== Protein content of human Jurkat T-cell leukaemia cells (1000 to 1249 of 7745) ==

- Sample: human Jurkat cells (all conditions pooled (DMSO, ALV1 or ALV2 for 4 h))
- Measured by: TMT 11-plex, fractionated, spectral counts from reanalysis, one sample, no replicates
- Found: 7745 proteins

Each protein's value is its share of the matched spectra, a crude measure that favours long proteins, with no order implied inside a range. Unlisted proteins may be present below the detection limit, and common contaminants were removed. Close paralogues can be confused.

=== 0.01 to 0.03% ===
symbol	accession	description
ABCF1	Q8NE71	ATP-binding cassette sub-family F member 1
ACO1	P21399	Cytoplasmic aconitate hydratase
ACO2	Q99798	Aconitate hydratase, mitochondrial
ACSL4	O60488	Long-chain-fatty-acid--CoA ligase 4
AGO2	Q9UKV8	Protein argonaute-2
AGPS	O00116	Alkyldihydroxyacetonephosphate synthase, peroxisomal
AIFM1	O95831	Apoptosis-inducing factor 1, mitochondrial
AIMP2	Q13155	Aminoacyl tRNA synthase complex-interacting multifunctional protein 2
AK2	P54819	Adenylate kinase 2, mitochondrial
ALMS1	Q8TCU4	Centrosome-associated protein ALMS1
ANAPC1	Q9H1A4	Anaphase-promoting complex subunit 1
ANKFY1	Q9P2R3	Rabankyrin-5
ANXA11	P50995	Annexin A11
ANXA2	P07355	Annexin A2
AP3B1	O00203	AP-3 complex subunit beta-1
ARF1	P84077	ADP-ribosylation factor 1
ARFGAP3	Q9NP61	ADP-ribosylation factor GTPase-activating protein 3
ATAD3A	Q9NVI7	ATPase family AAA domain-containing protein 3A
ATP5PO	P48047	ATP synthase peripheral stalk subunit OSCP, mitochondrial
ATR	Q13535	Serine/threonine-protein kinase ATR
BLMH	Q13867	Bleomycin hydrolase
BOLA2	Q9H3K6	BolA-like protein 2
BZW1	Q7L1Q6	eIF5-mimic protein 2
C1QBP	Q07021	Complement component 1 Q subcomponent-binding protein, mitochondrial
CABIN1	Q9Y6J0	Calcineurin-binding protein cabin-1
CALU	O43852	Calumenin
CAMSAP1	Q5T5Y3	Calmodulin-regulated spectrin-associated protein 1
CASP3	P42574	Caspase-3
CAT	P04040	Catalase
CCDC88C	Q9P219	Protein Daple
CDC73	Q6P1J9	Parafibromin
CDK11B	P21127	Cyclin-dependent kinase 11B
CDV3	Q9UKY7	Protein CDV3 homolog
CEBPZ	Q03701	CCAAT/enhancer-binding protein zeta
CEP152	O94986	Centrosomal protein of 152 kDa
CEP192	Q8TEP8	Centrosomal protein of 192 kDa
CEP290	O15078	Centrosomal protein of 290 kDa
CHAF1A	Q13111	Chromatin assembly factor 1 subunit A
CLASP1	Q7Z460	CLIP-associating protein 1
COPG2	Q9UBF2	Coatomer subunit gamma-2
COPS2	P61201	COP9 signalosome complex subunit 2
CPSF6	Q16630	Cleavage and polyadenylation specificity factor subunit 6
CS	O75390	Citrate synthase, mitochondrial
CSNK2A2	P19784	Casein kinase II subunit alpha'
CSTB	P04080	Cystatin-B
CSTF1	Q05048	Cleavage stimulation factor subunit 1
CYFIP2	Q96F07	Cytoplasmic FMR1-interacting protein 2
DCAF1	Q9Y4B6	DDB1- and CUL4-associated factor 1
DCTN2	Q13561	Dynactin subunit 2
DDX50	Q9BQ39	ATP-dependent RNA helicase DDX50
DDX54	Q8TDD1	ATP-dependent RNA helicase DDX54
DENND4C	Q5VZ89	DENN domain-containing protein 4C
DHX16	O60231	Pre-mRNA-splicing factor ATP-dependent RNA helicase DHX16
DHX37	Q8IY37	Probable ATP-dependent RNA helicase DHX37
DKC1	O60832	H/ACA ribonucleoprotein complex subunit DKC1
DYNC1LI1	Q9Y6G9	Cytoplasmic dynein 1 light intermediate chain 1
EP300	Q09472	Histone acetyltransferase p300
EPS15	P42566	Epidermal growth factor receptor substrate 15
ERO1A	Q96HE7	ERO1-like protein alpha
ESYT1	Q9BSJ8	Extended synaptotagmin-1
EXOC4	Q96A65	Exocyst complex component 4
FANCD2	Q9BXW9	Fanconi anemia group D2 protein
FDPS	P14324	Farnesyl pyrophosphate synthase
FKBP3	Q00688	Peptidyl-prolyl cis-trans isomerase FKBP3
FTSJ3	Q8IY81	pre-rRNA 2'-O-ribose RNA methyltransferase FTSJ3
GATAD2B	Q8WXI9	Transcriptional repressor p66-beta
GLO1	Q04760	Lactoylglutathione lyase
GNAI2	P04899	Guanine nucleotide-binding protein G(i) subunit alpha-2
GNE	Q9Y223	Bifunctional UDP-N-acetylglucosamine 2-epimerase/N-acetylmannosamine kinase
GPHN	Q9NQX3	Gephyrin
GPKOW	Q92917	G-patch domain and KOW motifs-containing protein
GRAP2	O75791	GRB2-related adapter protein 2
GRK3	P35626	G protein-coupled receptor kinase 3
H1-3	P16402	Histone H1.3
H4C1	P62805	Histone H4
HADHB	P55084	Trifunctional enzyme subunit beta, mitochondrial
HAT1	O14929	Histone acetyltransferase type B catalytic subunit
HAUS6	Q7Z4H7	HAUS augmin-like complex subunit 6
HDAC2	Q92769	Histone deacetylase 2
HIP1R	O75146	Huntingtin-interacting protein 1-related protein
HNRNPAB	Q99729	Heterogeneous nuclear ribonucleoprotein A/B
HPRT1	P00492	Hypoxanthine-guanine phosphoribosyltransferase
HSD17B10	Q99714	3-hydroxyacyl-CoA dehydrogenase type-2
HSPBP1	Q9NZL4	Hsp70-binding protein 1
IDH3B	O43837	Isocitrate dehydrogenase [NAD] subunit beta, mitochondrial
IK	Q13123	Protein Red
INPP4A	Q96PE3	Inositol polyphosphate-4-phosphatase type I A
INTS13	Q9NVM9	Integrator complex subunit 13
INTS3	Q68E01	Integrator complex subunit 3
ITCH	Q96J02	E3 ubiquitin-protein ligase Itchy homolog
ITGB1	P05556	Integrin beta-1
JMJD1C	Q15652	Probable JmjC domain-containing histone demethylation protein 2C
KDM3A	Q9Y4C1	Lysine-specific demethylase 3A
KIF1B	O60333	Kinesin-like protein KIF1B
KIF20B	Q96Q89	Kinesin-like protein KIF20B
KIFC1	Q9BW19	Kinesin-like protein KIFC1
LMAN1	P49257	Protein ERGIC-53
LMAN2	Q12907	Vesicular integral-membrane protein VIP36
LMO7	Q8WWI1	LIM domain only protein 7
LONP1	P36776	Lon protease homolog, mitochondrial
MAPK1	P28482	Mitogen-activated protein kinase 1
ME2	P23368	NAD-dependent malic enzyme, mitochondrial
MED14	O60244	Mediator of RNA polymerase II transcription subunit 14
METAP2	P50579	Methionine aminopeptidase 2
MPRIP	Q6WCQ1	Myosin phosphatase Rho-interacting protein
MRE11	P49959	Double-strand break repair protein MRE11
MTA1	Q13330	Metastasis-associated protein MTA1
MTDH	Q86UE4	Protein LYRIC
MTHFD1L	Q6UB35	Monofunctional C1-tetrahydrofolate synthase, mitochondrial
MTR	Q99707	Methionine synthase
MYO5A	Q9Y4I1	Unconventional myosin-Va
NACA	E9PAV3	Nascent polypeptide-associated complex subunit alpha, muscle-specific form
NAMPT	P43490	Nicotinamide phosphoribosyltransferase
NDUFS1	P28331	NADH-ubiquinone oxidoreductase 75 kDa subunit, mitochondrial
NEK9	Q8TD19	Serine/threonine-protein kinase Nek9
NFKB1	P19838	Nuclear factor NF-kappa-B p105 subunit
NISCH	Q9Y2I1	Nischarin
NIT2	Q9NQR4	Omega-amidase NIT2
NKRF	O15226	NF-kappa-B-repressing factor
NOL8	Q76FK4	Nucleolar protein 8
NOP14	P78316	Nucleolar protein 14
NPLOC4	Q8TAT6	Nuclear protein localization protein 4 homolog
NSD2	O96028	Histone-lysine N-methyltransferase NSD2
NSFL1C	Q9UNZ2	NSFL1 cofactor p47
NUDT5	Q9UKK9	ADP-sugar pyrophosphatase
NUP54	Q7Z3B4	Nucleoporin p54
OGDH	Q02218	2-oxoglutarate dehydrogenase complex component E1
OLA1	Q9NTK5	Obg-like ATPase 1
OSBP	P22059	Oxysterol-binding protein 1
OTULIN	Q96BN8	Ubiquitin thioesterase otulin
PABPC4	Q13310	Polyadenylate-binding protein 4
PALM2AKAP2	Q9Y2D5	PALM2-AKAP2 fusion protein
PARG	Q86W56	Poly(ADP-ribose) glycohydrolase
PARN	O95453	Poly(A)-specific ribonuclease PARN
PCID2	Q5JVF3	PCI domain-containing protein 2
PDHB	P11177	Pyruvate dehydrogenase E1 component subunit beta, mitochondrial
PDIA6	Q15084	Protein disulfide-isomerase A6
PHF14	O94880	PHD finger protein 14
PI4KA	P42356	Phosphatidylinositol 4-kinase alpha
PITPNB	P48739	Phosphatidylinositol transfer protein beta isoform
PLCG2	P16885	1-phosphatidylinositol 4,5-bisphosphate phosphodiesterase gamma-2
PML	P29590	Protein PML
PPFIA1	Q13136	Liprin-alpha-1
PPID	Q08752	Peptidyl-prolyl cis-trans isomerase D
PPIH	O43447	Peptidyl-prolyl cis-trans isomerase H
PPP2R2A	P63151	Serine/threonine-protein phosphatase 2A 55 kDa regulatory subunit B alpha isoform
PPP4R3A	Q6IN85	Serine/threonine-protein phosphatase 4 regulatory subunit 3A
PPP6R1	Q9UPN7	Serine/threonine-protein phosphatase 6 regulatory subunit 1
PRKAR1A	P10644	cAMP-dependent protein kinase type I-alpha regulatory subunit
PRP4K	Q13523	Serine/threonine-protein kinase PRP4 homolog
PSAP	P07602	Prosaposin
PSMB3	P49720	Proteasome subunit beta type-3
PSMB7	Q99436	Proteasome subunit beta type-7
PSMD14	O00487	26S proteasome non-ATPase regulatory subunit 14
PSPC1	Q8WXF1	Paraspeckle component 1
PTPN11	Q06124	Tyrosine-protein phosphatase non-receptor type 11
PTPN23	Q9H3S7	Tyrosine-protein phosphatase non-receptor type 23
PUS7	Q96PZ0	Pseudouridylate synthase 7 homolog
RAB1A	P62820	Ras-related protein Rab-1A
RABGAP1	Q9Y3P9	Rab GTPase-activating protein 1
RAD21	O60216	Double-strand-break repair protein rad21 homolog
RAI1	Q7Z5J4	Retinoic acid-induced protein 1
RALY	Q9UKM9	RNA-binding protein Raly
RBM17	Q96I25	Splicing factor 45
RCOR1	Q9UKL0	REST corepressor 1
RNPEP	Q9H4A4	Aminopeptidase B
RPAP3	Q9H6T3	RNA polymerase II-associated protein 3
RPL23	P62829	Large ribosomal subunit protein uL14
RPL23A	P62750	Large ribosomal subunit protein uL23
RPL27	P61353	Large ribosomal subunit protein eL27
RPS24	P62847	Small ribosomal subunit protein eS24
RPS28	P62857	Small ribosomal subunit protein eS28
RPS6	P62753	Small ribosomal subunit protein eS6
RPS7	P62081	Small ribosomal subunit protein eS7
RPS9	P46781	Small ribosomal subunit protein uS4
RSF1	Q96T23	Remodeling and spacing factor 1
RSL1D1	O76021	Ribosomal L1 domain-containing protein 1
RTF1	Q92541	RNA polymerase-associated protein RTF1 homolog
RTRAF	Q9Y224	RNA transcription, translation and transport factor protein
RUNX1	Q01196	Runt-related transcription factor 1
SACM1L	Q9NTJ5	Phosphatidylinositol-3-phosphatase SAC1
SARS1	P49591	Serine--tRNA ligase, cytoplasmic
SCAF11	Q99590	Protein SCAF11
SCML2	Q9UQR0	Sex comb on midleg-like protein 2
SEC23B	Q15437	Protein transport protein Sec23B
SEC23IP	Q9Y6Y8	SEC23-interacting protein
SEH1L	Q96EE3	Nucleoporin SEH1
SETX	Q7Z333	Probable helicase senataxin
SFXN1	Q9H9B4	Sideroflexin-1
SMARCAD1	Q9H4L7	SWI/SNF-related matrix-associated actin-dependent regulator of chromatin subfamily A containing DEAD/H box 1
SMARCC2	Q8TAQ2	SWI/SNF complex subunit SMARCC2
SNRPD3	P62318	Small nuclear ribonucleoprotein Sm D3
SNX1	Q13596	Sorting nexin-1
SNX2	O60749	Sorting nexin-2
SPTBN2	O15020	Spectrin beta chain, non-erythrocytic 2
SRP9	P49458	Signal recognition particle 9 kDa protein
SRPK1	Q96SB4	SRSF protein kinase 1
STAT3	P40763	Signal transducer and activator of transcription 3
STAU1	O95793	Double-stranded RNA-binding protein Staufen homolog 1
STAU2	Q9NUL3	Double-stranded RNA-binding protein Staufen homolog 2
STK4	Q13043	Serine/threonine-protein kinase 4
STRBP	Q96SI9	Spermatid perinuclear RNA-binding protein
STRN	O43815	Striatin
SUGP1	Q8IWZ8	SURP and G-patch domain-containing protein 1
SYNE1	Q8NF91	Nesprin-1
SYNRG	Q9UMZ2	Synergin gamma
TACC1	O75410	Transforming acidic coiled-coil-containing protein 1
TACC3	Q9Y6A5	Transforming acidic coiled-coil-containing protein 3
TBC1D4	O60343	TBC1 domain family member 4
TBC1D5	Q92609	TBC1 domain family member 5
TBCD	Q9BTW9	Tubulin-specific chaperone D
TCF12	Q99081	Transcription factor 12
TELO2	Q9Y4R8	Telomere length regulation protein TEL2 homolog
TFIP11	Q9UBB9	Tuftelin-interacting protein 11
THOC3	Q96J01	THO complex subunit 3
TIMELESS	Q9UNS1	Protein timeless homolog
TOMM40	O96008	Mitochondrial import receptor subunit TOM40 homolog
TPD52L2	O43399	Tumor protein D54
TPM3	P06753	Tropomyosin alpha-3 chain
TRAF3IP3	Q9Y228	TRAF3-interacting JNK-activating modulator
TRIM25	Q14258	E3 ubiquitin/ISG15 ligase TRIM25
TRMT1L	Q7Z2T5	tRNA (guanine(27)-N(2))-dimethyltransferase
TSC2	P49815	Tuberin
TSNAX	Q99598	Translin-associated protein X
TTF2	Q9UNY4	Transcription termination factor 2
TXNDC5	Q8NBS9	Thioredoxin domain-containing protein 5
UBE2I	P63279	SUMO-conjugating enzyme UBC9
UBE3C	Q15386	Ubiquitin-protein ligase E3C
UBE4A	Q14139	Ubiquitin conjugation factor E4 A
UBE4B	O95155	Ubiquitin conjugation factor E4 B
UBR2	Q8IWV8	E3 ubiquitin-protein ligase UBR2
UMPS	P11172	Uridine 5'-monophosphate synthase
UPF2	Q9HAU5	Regulator of nonsense transcripts 2
USP10	Q14694	Ubiquitin carboxyl-terminal hydrolase 10
USP36	Q9P275	Ubiquitin carboxyl-terminal hydrolase 36
UTP6	Q9NYH9	U3 small nucleolar RNA-associated protein 6 homolog
VCPIP1	Q96JH7	Deubiquitinating protein VCPIP1
VDAC3	Q9Y277	Non-selective voltage-gated ion channel VDAC3
VIRMA	Q69YN4	Protein virilizer homolog
VPS4B	O75351	Vacuolar protein sorting-associated protein 4B
VRK1	Q99986	Serine/threonine-protein kinase VRK1
WARS1	P23381	Tryptophan--tRNA ligase, cytoplasmic
WASHC5	Q12768	WASH complex subunit 5
WDR44	Q5JSH3	WD repeat-containing protein 44
WDR77	Q9BQA1	Methylosome protein WDR77
WRN	Q14191	Bifunctional 3'-5' exonuclease/ATP-dependent helicase WRN
XRN1	Q8IZH2	5'-3' exoribonuclease 1
YWHAH	Q04917	14-3-3 protein eta
ZPR1	O75312	Zinc finger protein ZPR1
ZW10	O43264	Centromere/kinetochore protein zw10 homolog